== rnhB, Ribonuclease HII in Clostridioides difficile ==

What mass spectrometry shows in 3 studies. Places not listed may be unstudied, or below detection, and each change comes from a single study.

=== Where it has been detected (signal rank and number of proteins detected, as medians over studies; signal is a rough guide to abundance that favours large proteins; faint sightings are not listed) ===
- spores [rank 500 of 1100 (1 study)]
- cultured cells (Clostridioides difficile with Agathobacter rectalis) [rank 920 of 1700 (1 study)]
- cultured cells [rank 920 of 1700 (2 studies, 870 to 970)]